**Trypanosoma cruzi Peptidyl-prolyl cis-trans isomerase (Tc00.1047053506413.80) [Q4CXV1]**

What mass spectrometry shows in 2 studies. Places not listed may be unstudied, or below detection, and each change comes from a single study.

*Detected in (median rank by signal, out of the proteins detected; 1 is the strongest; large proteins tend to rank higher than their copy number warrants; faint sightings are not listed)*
epimastigotes: #440 of 7500 (1 study)
amastigotes: #550 of 4700 (1 study)
cultured cells (Trypanosoma cruzi with Rattus norvegicus): #600 of 3100 (1 study)
cultured cells: #700 of 3200 (1 study)
trypomastigotes: #750 of 3400 (1 study)

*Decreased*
cell-derived trypomastigotes vs epimastigotes, in Trypanosoma cruzi Sylvio X10 cell culture-derived trypomastigotes from infected H9-C2 cardiomyocyte cultures vs Trypanosoma cruzi Sylvio X10 epimastigotes from axenic culture: 1.4-fold (n=4)